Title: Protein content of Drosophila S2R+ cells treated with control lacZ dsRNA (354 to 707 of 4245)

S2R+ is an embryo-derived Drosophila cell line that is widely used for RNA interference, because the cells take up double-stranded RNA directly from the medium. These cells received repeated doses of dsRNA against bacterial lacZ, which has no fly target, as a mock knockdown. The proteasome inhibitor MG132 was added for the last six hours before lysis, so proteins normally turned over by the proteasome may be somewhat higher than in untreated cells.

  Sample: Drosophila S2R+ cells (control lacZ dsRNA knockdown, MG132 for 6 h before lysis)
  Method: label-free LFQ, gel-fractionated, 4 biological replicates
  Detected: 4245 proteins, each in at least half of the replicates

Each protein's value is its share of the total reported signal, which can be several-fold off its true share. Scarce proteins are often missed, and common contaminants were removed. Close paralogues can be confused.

  GstE3 (FI01423p) [A1ZB68]	0.065%
  CG6543 (CG6543, isoform A) [Q7JR58]	0.064%
  Prx4 (thioredoxin-dependent peroxiredoxin) [Q9V3Q4]	0.064%
  flr (Actin-interacting protein 1) [Q9VU68]	0.064%
  Fpps (Farnesyl pyrophosphate synthase) [Q7KN61]	0.064%
  CG6045-RA (Aldehyde oxidase 3, isoform A) [Q9VF51]	0.063%
  Rpn6 (26S proteasome non-ATPase regulatory subunit 11) [Q7KLV9]	0.063%
  Dmel\CG7054 (GH14779p) [Q9VD02]	0.063%
  drk (Growth factor receptor-bound protein 2) [Q08012]	0.063%
  fabp (Fatty acid bindin protein, isoform B) [Q9VGM2]	0.063%
  Naprt (Nicotinate phosphoribosyltransferase) [Q9VQX4]	0.063%
  Idh3a (Probable isocitrate dehydrogenase [NAD] subunit alpha, mitochondrial) [Q9VWH4]	0.063%
  RpS17 (Small ribosomal subunit protein eS17) [P17704]	0.063%
  O-fut1 (GDP-fucose protein O-fucosyltransferase 1) [Q9V6X7]	0.062%
  Got1 (Glutamate oxaloacetate transaminase 1, isoform A) [Q7K221]	0.062%
  CG7430 (Dihydrolipoyl dehydrogenase) [Q9VVL7]	0.062%
  Coprox (Oxygen-dependent coproporphyrinogen-III oxidase) [Q9V3D2]	0.061%
  Sar1 (small monomeric GTPase) [Q9VD29]	0.061%
  Msp300 (Muscle-specific protein 300 kDa, isoform G) [M9MRJ4]	0.061%
  Klp61F (Kinesin-like protein Klp61F) [P46863]	0.061%
  cathD (Cathepsin D) [Q7K485]	0.061%
  Ak2 (Adenylate kinase 2) [Q9U915]	0.061%
  bel (ATP-dependent RNA helicase bel) [Q9VHP0]	0.061%
  Hrb27C (Heterogeneous nuclear ribonucleoprotein 27C) [P48809]	0.06%
  vig2 (SD06613p) [Q960D3]	0.06%
  Dak1 (UMP-CMP kinase) [Q9VBI2]	0.06%
  Arp3 (Actin-related protein 3) [P32392]	0.06%
  Hsp68 (Heat shock protein 68) [O97125]	0.06%
  Fkbp14 (FK506-binding protein 14 ortholog, isoform A) [Q9V3V2]	0.06%
  Pgi (Glucose-6-phosphate isomerase) [P52029]	0.059%
  Sucb (Succinyl-CoA ligase subunit beta) [Q9V470]	0.059%
  kis (Kismet, isoform C) [B7Z002]	0.059%
  Dek (Dek, isoform A) [A1ZAK4]	0.059%
  Droj2 (DnaJ-like-2, isoform A) [Q9VFV9]	0.059%
  RpL30 (Large ribosomal subunit protein eL30) [Q9VJ19]	0.059%
  ALiX (ALG-2 interacting protein X) [Q9VB05]	0.059%
  CG5554 (CG5554, isoform A) [Q9W1I7]	0.058%
  ergic53 (Ergic53, isoform A) [Q9V3A8]	0.058%
  eIF5B (Eukaryotic translation initiation factor 5B) [Q9VZP5]	0.058%
  Glyp (Glycogen phosphorylase) [Q9XTL9]	0.058%
  Nrd1 (FI23714p1) [Q9VYT3]	0.058%
  Rpn12 (26S proteasome regulatory complex subunit p30) [Q9V436]	0.058%
  iPLA2-VIA (Calcium-independent phospholipase A2 VIA, isoform A) [Q9VT60]	0.057%
  Hacl (2-hydroxyacyl-CoA lyase) [Q7K3B7]	0.057%
  Prosalpha7 (Proteasome subunit alpha type-3) [Q9V5C6]	0.057%
  PH4alphaEFB (Prolyl 4-hydroxylase alpha-related protein PH4[alpha]EFB) [Q9VA69]	0.057%
  Pen (Importin subunit alpha) [P52295]	0.057%
  Trap1 (Heat shock protein 75 kDa, mitochondrial) [A1Z6L9]	0.057%
  Scsalpha1 (Succinate--CoA ligase [ADP/GDP-forming] subunit alpha, mitochondrial) [Q94522]	0.057%
  Hex-A (Phosphotransferase) [Q9W330]	0.057%
  RpS15Aa/RpS15Ab (Small ribosomal subunit protein uS8A) [P48149]	0.056%
  Cyfip (Cytoplasmic FMR1-interacting protein) [Q9VF87]	0.056%
  RpL12 (Large ribosomal subunit protein uL11) [Q9W1B9]	0.056%
  CG31075 (Uncharacterized protein, isoform A) [Q9VB96]	0.056%
  CG1486 (CG1486, isoform A) [Q9VRG8]	0.056%
  cPges (Cytosolic Prostaglandin E synthase) [Q9VH95]	0.056%
  Ar5 (LD24679p) [Q9VHX4]	0.055%
  Dip-B (Dipeptidase B, isoform A) [Q9VFQ9]	0.055%
  Ubqn (Ubiquilin-like protein) [Q9VWD9]	0.055%
  rin (AT27578p) [Q9VFT4]	0.055%
  Dmel\CG5854 (LD23561p) [Q9VCF8]	0.055%
  Nup154 (Nuclear pore complex protein Nup154) [Q9V463]	0.055%
  Uba2 (SUMO-activating enzyme subunit) [Q7KUA4]	0.055%
  REG (LD45860p) [Q9V3P3]	0.055%
  PpD3 (protein-serine/threonine phosphatase) [Q9VH81]	0.055%
  Prp19 (Pre-mRNA-processing factor 19) [Q7KLW9]	0.055%
  Ide (Insulin-degrading enzyme) [P22817]	0.055%
  Rtnl1 (Reticulon-like protein) [E1JHT6]	0.055%
  HmgD (High mobility group protein D) [Q05783]	0.055%
  FeCh (Ferrochelatase, mitochondrial) [Q9V9S8]	0.055%
  eIF1 (Eukaryotic translation initiation factor eIF1) [Q9VZS3]	0.054%
  Usp5 (Ubiquitin carboxyl-terminal hydrolase) [Q9VZU7]	0.054%
  Hem (Membrane-associated protein Hem) [P55162]	0.054%
  RpL35A (Large ribosomal subunit protein eL33) [Q9VNB9]	0.053%
  Dmel\CG11267 (10 kDa heat shock protein, mitochondrial) [Q9VU35]	0.053%
  prtp (Thioredoxin domain-containing protein 5 homolog) [Q9VYV3]	0.053%
  Ndf (Cytokine-like nuclear factor N-PAC) [Q8T079]	0.052%
  Ahcy (Adenosylhomocysteinase) [Q27580]	0.052%
  RpS30 (Ribosomal protein S30, isoform A) [Q9VDH8]	0.052%
  RpLP2 (Large ribosomal subunit protein P2) [P05389]	0.052%
  CG7324 (CG7324, isoform A) [Q9VP46]	0.051%
  Mtr4 (RNA helicase) [Q9Y134]	0.051%
  yata (N-terminal kinase-like protein) [Q9VAH7]	0.051%
  Glo1 (Glyoxalase 1) [A1Z6X6]	0.051%
  Pfas (Phosphoribosylformylglycinamidine synthase) [P35421]	0.051%
  PPP4R2r (Serine/threonine-protein phosphatase 4 regulatory subunit 2) [Q9W2U4]	0.051%
  CG1902 (CG1902, isoform A) [Q7K1M4]	0.051%
  CalpA (Calpain-A) [Q11002]	0.051%
  Gart (Trifunctional purine biosynthetic protein adenosine-3) [P00967]	0.05%
  dpa (DNA replication licensing factor MCM4) [Q26454]	0.05%
  trsn (Translin) [Q7JVK6]	0.05%
  CG2862 (CG2862, isoform B) [Q86BQ4]	0.05%
  Hsdl2 (Hydroxysteroid dehydrogenase-like protein 2) [Q9VB10]	0.05%
  UQCR-C2 (AT02348p) [Q9VV75]	0.05%
  RanGAP (Ran GTPase-activating protein) [Q9VIW3]	0.05%
  Ars2 (Serrate RNA effector molecule homolog) [Q9V9K7]	0.05%
  pont (RuvB-like helicase 1) [Q9VH07]	0.05%
  RpS15 (40S ribosomal protein S15) [Q7JZW2]	0.05%
  UQCR-C1 (Mitochondrial-processing peptidase subunit beta) [Q9VFF0]	0.049%
  eIF3i (Eukaryotic translation initiation factor 3 subunit I) [O02195]	0.049%
  Dmel\CG4849 (116 kDa U5 small nuclear ribonucleoprotein component) [Q9VAX8]	0.049%
  Aats-asn (Asparaginyl-tRNA synthetase, isoform A) [Q9V434]	0.049%
  Cdc37 (Hsp90 co-chaperone Cdc37) [Q24276]	0.049%
  PolE1 (DNA polymerase epsilon catalytic subunit 1) [Q9VCN1]	0.049%
  RpS5a (Small ribosomal subunit protein uS7A) [Q24186]	0.048%
  kra (Protein krasavietz) [Q9VNE2]	0.048%
  Fmr1 (Fragile X messenger ribonucleoprotein 1 homolog) [Q9NFU0]	0.048%
  CG1703 (CG1703, isoform A) [Q9VYW4]	0.048%
  Hrb98DE (Heterogeneous nuclear ribonucleoprotein A1) [P07909]	0.048%
  p47 (GH01724p) [Q7K3Z3]	0.048%
  smid (Smallminded, isoform A) [Q9VS62]	0.047%
  EG:BACN32G11.3 (EG:BACN32G11.3 protein) [Q9W592]	0.047%
  CG10602 (Leukotriene A(4) hydrolase) [A4V0U4]	0.047%
  RPA1 (Replication protein A 70 kDa DNA-binding subunit) [Q24492]	0.047%
  Drp1 (Dynamin related protein 1, isoform A) [Q9VQE0]	0.047%
  me31B (ATP-dependent RNA helicase me31b) [P23128]	0.047%
  Apt1 (palmitoyl-protein hydrolase) [Q9I7R0]	0.046%
  Dmel\CG6028 (GH23390p) [Q95SI7]	0.046%
  Prosalpha2 (Proteasome subunit alpha type-2) [P40301]	0.046%
  eIF3j (Eukaryotic translation initiation factor 3 subunit J) [Q7K550]	0.046%
  CG9911 (CG9911, isoform C) [Q9VXI3]	0.046%
  Vps4 (vesicle-fusing ATPase) [Q9Y162]	0.046%
  eIF3l (Eukaryotic translation initiation factor 3 subunit L) [Q9VTU4]	0.046%
  CG1943 (CG1943, isoform A) [Q9VI56]	0.046%
  Jupiter (Microtubule-associated protein Jupiter) [Q9I7K0]	0.046%
  brm (ATP-dependent helicase brm) [P25439]	0.046%
  Mms19 (MMS19 nucleotide excision repair protein) [Q95U54]	0.046%
  Vha26 (V-type proton ATPase subunit E) [P54611]	0.045%
  Caf1-55 (Chromatin assembly factor 1 p55 subunit) [Q24572]	0.045%
  Men-b (Malic enzyme) [Q9VB69]	0.045%
  Nopp140 (Nopp140, isoform E) [M9PFZ1]	0.045%
  Prx3 (Thioredoxin-dependent peroxide reductase, mitochondrial) [Q9VEJ0]	0.045%
  GstE12 (Glutathione S transferase E12, isoform A) [Q9XYZ9]	0.045%
  eIF3h (Eukaryotic translation initiation factor 3 subunit H) [Q9U9Q4]	0.045%
  Nasp (Nuclear autoantigenic sperm protein homolog) [Q9I7K6]	0.045%
  eIF3k (Eukaryotic translation initiation factor 3 subunit K) [Q9W2D9]	0.045%
  CG17896 (Probable methylmalonate-semialdehyde/malonate-semialdehyde dehydrogenase [acylating], mitochondrial) [Q7KW39]	0.045%
  Fdh (Alcohol dehydrogenase class-3) [P46415]	0.045%
  128up (Guanylate binding protein 128up) [P32234]	0.045%
  CG31673 (Glyoxylate reductase/hydroxypyruvate reductase) [X2J9A5]	0.044%
  EMC1 (ER membrane protein complex 1, isoform A) [Q9VHY6]	0.044%
  Prp39 (Pre-mRNA-processing factor 39) [Q7KRW8]	0.044%
  CD98hc (CD98 heavy chain, isoform A) [Q9VHX9]	0.044%
  alt (Aluminum tubes, isoform A) [Q9VEH0]	0.044%
  RpS20 (Small ribosomal subunit protein uS10) [P55828]	0.044%
  CG15099 (Protein DOP1 homolog) [A1ZBE8]	0.044%
  Jwa (Jwa ortholog) [Q9VJ59]	0.044%
  cass (Apoptosis inhibitor 5 homolog) [Q9V431]	0.044%
  Pmm2 (Phosphomannomutase) [Q9VTZ6]	0.044%
  CG11980 (Uncharacterized protein, isoform A) [Q9VHI8]	0.043%
  Rpn11 (26S proteasome non-ATPase regulatory subunit 14) [Q9V3H2]	0.043%
  CG8891 (Inosine triphosphate pyrophosphatase) [Q9VMW7]	0.043%
  CG6891 (CG6891, isoform A) [Q9VWQ7]	0.043%
  msn (Misshapen, isoform A) [Q9W002]	0.043%
  Gmap (Golgi microtubule-associated protein, isoform A) [Q9VXU2]	0.043%
  Nup133 (Nuclear pore complex protein Nup133) [Q9VCW3]	0.043%
  Nfs1 (Cysteine desulfurase, mitochondrial) [Q9VKD3]	0.043%
  sgl (UDP-glucose 6-dehydrogenase) [O02373]	0.043%
  AGBE (1,4-Alpha-Glucan branching enzyme) [A1Z992]	0.043%
  Mppa (Mitochondrial-processing peptidase subunit alpha) [Q7K3W2]	0.043%
  Vta1 (Vacuolar protein sorting-associated protein VTA1 homolog) [Q9W0B3]	0.043%
  AP-1gamma (Adaptor protein complex 1, gamma subunit, isoform A) [Q9W388]	0.043%
  DCTN1-p150 (Dynactin subunit 1) [P13496]	0.043%
  Spt5 (Transcription elongation factor SPT5) [Q9V460]	0.042%
  Txl (AT08565p) [Q9VRP3]	0.042%
  anon-WO0172774.138 (GM09977p) [Q9VSC5]	0.042%
  SsRbeta (Translocon-associated protein subunit beta) [Q9VUZ0]	0.042%
  Fs(2)Ket (Importin subunit beta) [O18388]	0.042%
  Nipped-A (Transcription-associated protein 1) [Q8I8U7]	0.042%
  eIF3d1 (Eukaryotic translation initiation factor 3 subunit D-1) [Q9VCK0]	0.042%
  CG10527 (Farnesoic acid O-methyl transferase domain-containing protein) [Q9W2M4]	0.042%
  Prosbeta6 (Proteasome subunit beta type-1) [P40304]	0.042%
  Nup160 (Nuclear pore complex protein Nup160 homolog) [Q9VKJ3]	0.042%
  Dmel\CG12065 (GH15213p) [Q8MRM6]	0.041%
  Top2 (DNA topoisomerase 2) [P15348]	0.041%
  Arc42 (Short-chain specific acyl-CoA dehydrogenase, mitochondrial) [Q9VDT1]	0.041%
  Fum1 (fumarate hydratase) [Q8IRQ5]	0.041%
  rad50 (DNA repair protein RAD50) [Q9W252]	0.041%
  Dis3 (Dis3, isoform A) [Q9VC93]	0.041%
  AspRS-m (Aspartyl-tRNA synthetase, mitochondrial, isoform A) [Q9VJH2]	0.041%
  pnut (Protein peanut) [P40797]	0.041%
  Prosalpha5 (Proteasome subunit alpha type-5) [Q95083]	0.041%
  Ar3 (BcDNA.GH10614) [Q9Y112]	0.04%
  Nup98-96 (Nuclear pore complex protein Nup98-Nup96) [Q9VCH5]	0.04%
  regucalcin (Regucalcin homologue) [Q9VYR1]	0.04%
  HisRS (histidine--tRNA ligase) [Q9VWT1]	0.04%
  Pdhb (Pyruvate dehydrogenase E1 component subunit beta, mitochondrial) [Q7K5K3]	0.04%
  RhoGDI (Rho GDP-dissociation inhibitor 3) [Q9VW59]	0.04%
  Anp32a (Acidic leucine-rich nuclear phosphoprotein 32 family member A) [Q9V895]	0.04%
  Pfdn2 (Probable prefoldin subunit 2) [Q9VTE5]	0.04%
  Pep (Zinc finger protein on ecdysone puffs) [P41073]	0.04%
  Plap (Phospholipase A2 activator protein, isoform A) [Q9VPY2]	0.04%
  rept (RuvB-like helicase 2) [Q9V3K3]	0.04%
  CG10289 (Fiery mountain, isoform B) [M9PEB1]	0.04%
  row (RE01954p) [Q5U156]	0.04%
  CG9485 (CG9485, isoform A) [Q7KVP4]	0.04%
  l(2)09851 (Lethal (2) 09851, isoform A) [Q8SYL1]	0.04%
  Rpn5 (GH11341p) [Q9V3Z4]	0.039%
  mask (Ankyrin repeat and KH domain-containing protein mask) [Q9VCA8]	0.039%
  CG42668 (Oxysterol-binding protein) [A0A0B4JDG2]	0.039%
  Mdh1 (Malate dehydrogenase) [Q9VKX2]	0.039%
  CG1354 (Obg-like ATPase 1) [Q8SWU7]	0.039%
  Capr (Caprin homolog) [Q9I7D3]	0.039%
  Rrp5 (rRNA biogenesis protein RRP5) [Q9VC94]	0.039%
  CG9391 (CG9391, isoform A) [Q7KTW5]	0.039%
  PCNA (Proliferating cell nuclear antigen) [P17917]	0.039%
  beta-Spec (Spectrin beta chain) [Q00963]	0.039%
  Vha36-1 (V-type proton ATPase subunit D 1) [Q9V7D2]	0.039%
  Mec2 (Mec2) [Q9VWL0]	0.039%
  sxc (O-glycosyltransferase) [Q7KJA9]	0.038%
  mahj (Protein mahjong) [Q9W2F2]	0.038%
  Dhx15 (ATP-dependent RNA helicase DHX15 homolog) [Q7K3M5]	0.038%
  anon-WO0118547.80 (FI21342p1) [Q9VJZ1]	0.038%
  Papss (LD25351p) [Q961A8]	0.038%
  Rpn10 (26S proteasome non-ATPase regulatory subunit 4) [P55035]	0.038%
  Aats-tyr (Tyrosine--tRNA ligase) [Q9VV60]	0.038%
  sti (Protein kinase C) [Q9VTY8]	0.038%
  Cpsf6 (Cleavage and polyadenylation specificity factor subunit 6) [Q9VSH4]	0.038%
  CG12499 (Nucleolar pre-ribosomal-associated protein 1) [Q9VD07]	0.038%
  Gmppb (Mannose-1-phosphate guanylyltransferase catalytic subunit beta) [Q7JZB4]	0.038%
  Mcm3 (DNA replication licensing factor Mcm3) [Q9XYU1]	0.038%
  eIF3e (Eukaryotic translation initiation factor 3 subunit E) [O77410]	0.038%
  CG9934 (CG9934, isoform A) [Q9VK44]	0.038%
  rok (Rho kinase, isoform D) [X2JKQ8]	0.038%
  CG1440-RC (CG1440, isoform A) [Q9W3F6]	0.038%
  Sod1 (Superoxide dismutase [Cu-Zn]) [P61851]	0.038%
  hoip (NHP2-like protein 1 homolog) [Q9U3Z7]	0.037%
  ste24a (CAAX prenyl protease) [Q7K172]	0.037%
  Clbn (Ribosome quality control complex subunit NEMF homolog) [Q9VBX1]	0.037%
  Elf (Ef1alpha-like factor, isoform A) [Q9VK85]	0.037%
  Dmel\CG1236 (Glyoxylate reductase/hydroxypyruvate reductase) [Q8I725]	0.037%
  Ctf4 (Chromosome transmission fidelity 4) [Q494K2]	0.037%
  Golgin245 (Golgin-245 ortholog) [Q9W1R3]	0.037%
  RpL10 (Large ribosomal subunit protein uL16) [O61231]	0.037%
  Rbcn-3B (Rabconnectin-3B, isoform A) [Q9W543]	0.037%
  eIF2beta (Eukaryotic translation initiation factor 2 subunit 2) [P41375]	0.037%
  Arf1 (ADP-ribosylation factor 1) [P61209]	0.037%
  Urod (Uroporphyrinogen decarboxylase) [Q9V595]	0.037%
  Rae1 (Protein Rae1) [Q9W2E7]	0.037%
  G6pd (Glucose-6-phosphate 1-dehydrogenase) [P12646]	0.037%
  vimar (GTPase-GDP dissociation stimulator vimar) [A1Z6S7]	0.037%
  Dmel\CG9577 (Delta(3,5)-Delta(2,4)-dienoyl-CoA isomerase, mitochondrial) [Q9W5W8]	0.037%
  Spt6 (Transcription elongation factor SPT6) [Q9W420]	0.037%
  bur (Burgundy, isoform B) [Q9VIE7]	0.037%
  ArgRS (Probable arginine--tRNA ligase, cytoplasmic) [Q9VXN4]	0.037%
  P5CDh1 (Delta-1-Pyrroline-5-carboxylate dehydrogenase 1, isoform A) [Q9VNX4]	0.037%
  Sym (Symplekin) [Q8MSU4]	0.037%
  Ube4A (Ubiquitin conjugation factor E4 A) [Q9U4F8]	0.037%
  Nmt (Glycylpeptide N-tetradecanoyltransferase) [O61613]	0.037%
  TBCB (Tubulin-binding cofactor B) [A1ZBM2]	0.036%
  Mcm6 (DNA replication licensing factor Mcm6) [Q9V461]	0.036%
  Mecr (Enoyl-[acyl-carrier-protein] reductase, mitochondrial) [Q9V6U9]	0.036%
  CG4598 (CG4598, isoform A) [Q9VL68]	0.036%
  Ge-1 (Enhancer of mRNA-decapping protein 4 homolog) [Q9VKK1]	0.036%
  Mcm7 (DNA replication licensing factor Mcm7) [Q9XYU0]	0.036%
  mon2 (Protein MON2 homolog) [Q9VLT1]	0.036%
  CG2807 (CG2807, isoform A) [Q9VPR5]	0.036%
  epsilonCOP (Coatomer subunit epsilon) [Q9Y0Y5]	0.036%
  CG8184 (CG8184, isoform G) [X2JF83]	0.036%
  GH07925p (Short/branched chain specific acyl-CoA dehydrogenase, mitochondrial) [Q9VVU1]	0.036%
  Aos1 (Activator of SUMO 1) [Q7KSM5]	0.035%
  AdSL (Adenylosuccinate lyase) [Q9VEP6]	0.035%
  AhcyL1 (Adenosylhomocysteinase-like 1) [Q9VZX9]	0.035%
  Sams (S-adenosylmethionine synthase) [P40320]	0.035%
  SMC2 (Structural maintenance of chromosomes protein) [Q7KK96]	0.035%
  Nup188 (Nucleoporin Nup188) [A0A0B4K859]	0.035%
  Sin3A (Sin3A, isoform H) [A0A0B4LF82]	0.035%
  EG:87B1.3 (CG3835, isoform A) [Q7K511]	0.035%
  Arp1 (Actin-related protein 1) [P45889]	0.035%
  Prosbeta4 (Proteasome subunit beta type) [Q9VJJ0]	0.035%
  eIF3f1 (Eukaryotic translation initiation factor 3 subunit F-1) [Q9VN50]	0.035%
  unc-45 (FI21225p1) [Q9VHW4]	0.035%
  RpI1 (DNA-directed RNA polymerase I subunit RPA1) [P91875]	0.034%
  Tecr (very-long-chain enoyl-CoA reductase) [Q9VZL3]	0.034%
  ATP6AP2 (ATPase H(+)-transporting accessory protein 2) [Q9VHG4]	0.034%
  Su(var)205 (Heterochromatin protein 1) [P05205]	0.034%
  CG6230-RA (Cation-transporting ATPase) [Q9VKJ6]	0.034%
  B52 (Serine-arginine protein 55) [P26686]	0.034%
  didum (Dilute class unconventional myosin, isoform A) [A1Z6Z9]	0.034%
  Orct2 (Organic cation transporter-like protein) [Q95R48]	0.034%
  CG7627-RA (CG7627, isoform A) [Q9VLN6]	0.034%
  RpL31 (Large ribosomal subunit protein eL31) [Q9V597]	0.034%
  CG1598 (ATPase ASNA1 homolog) [Q7JWD3]	0.034%
  Non2 (LD45195p) [Q9VZY0]	0.034%
  GstD1 (Glutathione S-transferase D1) [P20432]	0.034%
  Mlc-c (Myosin-2 essential light chain) [P54357]	0.034%
  lqfR (Liquid facets-Related, isoform D) [Q8IN05]	0.033%
  Hrb87F (Heterogeneous nuclear ribonucleoprotein 87F) [P48810]	0.033%
  mbo (Nuclear pore complex protein Nup88) [Q9GYU8]	0.033%
  Rap1 (Ras-related protein Rap1) [P08645]	0.033%
  CG11005 (LD44221p) [Q8SX57]	0.033%
  Rnp4F (RNA-binding protein 4F) [Q9W4D2]	0.033%
  Septin1 (Septin-1) [P42207]	0.033%
  Alg2 (Alpha-1,3/1,6-mannosyltransferase ALG2) [Q9VZU8]	0.033%
  CG3107 (Presequence protease, mitochondrial) [Q9V9E3]	0.033%
  Tapdelta (Translocon-associated protein subunit delta) [Q7KLX3]	0.033%
  Pp1-87B (Serine/threonine-protein phosphatase alpha-2 isoform) [P12982]	0.033%
  Sod2 (Superoxide dismutase [Mn], mitochondrial) [Q00637]	0.033%
  RpS28b (Small ribosomal subunit protein eS28) [Q9W334]	0.032%
  Nup50 (Nuclear pore complex protein Nup50) [Q7K0D8]	0.032%
  RpS21 (Small ribosomal subunit protein eS21) [O76927]	0.032%
  grsm (GH27579p) [Q9V3D8]	0.032%
  garz (Gartenzwerg, isoform B) [A1Z8W8]	0.032%
  Sh3beta (SH3 domain-binding glutamic acid-rich protein homolog) [Q9NFP5]	0.032%
  Dmel\CG6180 (GH25425p) [Q9VK60]	0.032%
  Fib (rRNA 2'-O-methyltransferase fibrillarin) [Q9W1V3]	0.032%
  Mcm5 (DNA replication licensing factor Mcm5) [Q9VGW6]	0.032%
  Fatp (Fatty acid (Long chain) transport protein, isoform A) [Q9VKU1]	0.032%
  l(2)gl (Lethal(2) giant larvae protein) [P08111]	0.032%
  Rme-8 (Receptor mediated endocytosis 8, isoform B) [A0A0B4LFW6]	0.032%
  Nt5b (5' nucleotidase B, isoform E) [Q9VWV4]	0.032%
  puf (Ubiquitin carboxyl-terminal hydrolase puf) [Q9VC56]	0.032%
  Dmel\CG8778 (SD19268p) [A1Z934]	0.032%
  CG42232 (Titin) [B7Z0I8]	0.031%
  RpL18 (Large ribosomal subunit protein eL18) [Q9VS34]	0.031%
  Tango1 (Transport and Golgi organization protein 1) [Q9VMA7]	0.031%
  Cka (Connector of kinase to AP-1, isoform G) [M9PF42]	0.031%
  P58IPK (LD25575p) [Q9VHA8]	0.031%
  tho2 (THO complex subunit 2) [Q9VQ76]	0.031%
  Ltn1 (E3 ubiquitin-protein ligase listerin) [Q9VW09]	0.031%
  GstO2 (Glutathione S transferase O2, isoform B) [Q9VSL4]	0.031%
  BEST:GH11240 (Bifunctional purine biosynthesis protein ATIC) [Q9VC18]	0.031%
  lig (Protein lingerer) [Q86S05]	0.031%
  Prosalpha3 (Proteasome subunit alpha type-4) [P18053]	0.031%
  Phb1 (Prohibitin 1) [P24156]	0.031%
  EG:140G11.5 (CG3939, isoform A) [Q9U1K7]	0.031%
  LPCAT (Lysophosphatidylcholine acyltransferase) [Q0KHU5]	0.031%
  Mtp (Microsomal triacylglycerol transfer protein) [Q9VIH3]	0.031%
  Ubr1 (E3 ubiquitin-protein ligase UBR1) [Q9VX91]	0.031%
  Pef (GH27120p) [Q7K2L7]	0.03%
  Septin2 (Septin-2) [P54359]	0.03%
  RpL35 (Large ribosomal subunit protein uL29) [Q9W499]	0.03%
  ArfGAP3 (ADP-ribosylation factor GTPase activating protein 3, isoform E) [M9PGG0]	0.03%
  cpb (F-actin-capping protein subunit beta) [P48603]	0.03%
  scra (Anillin) [Q9V4P1]	0.03%
  Dmel\CG7789 (3'(2'),5'-bisphosphate nucleotidase 1) [Q9VAG9]	0.03%
  pzg (LD15904p) [Q9VP57]	0.03%
  eIF5 (Eukaryotic translation initiation factor 5) [Q9VXK6]	0.03%
  AP-1mu (Adaptor protein complex 1, mu subunit) [O62531]	0.03%
  Hmgs (HMG coenzyme A synthase, isoform A) [Q7K4Q9]	0.03%
  CtsL1 (Cathepsin L1) [Q95029]	0.03%
  RpL9 (Large ribosomal subunit protein uL6) [P50882]	0.03%
  Pdpr (FI22513p1) [Q9W4K8]	0.03%
  beta-PheRS (Phenylalanine--tRNA ligase beta subunit) [Q9VCA5]	0.03%
  Clc (Clathrin light chain) [Q9VWA1]	0.03%
  CG8003 (CG8003, isoform A) [Q9VTB0]	0.03%
  nclb (Periodic tryptophan protein 1 homolog) [A1Z8D0]	0.03%
  SF2 (LD40489p) [Q9V3W7]	0.03%
  Dmel\CG5290 (FI02004p) [Q9VVM8]	0.029%
  Acox1 (Acyl-coenzyme A oxidase 1) [Q7KML2]	0.029%
  Synj (phosphoinositide 5-phosphatase) [Q5U0V7]	0.029%
  Cdk1 (Cyclin-dependent kinase 1) [P23572]	0.029%
  Dmel\CG12171 (RE01652p) [Q9VNF3]	0.029%
  VhaAC39-1 (V-type proton ATPase subunit d 1) [Q9W4P5]	0.029%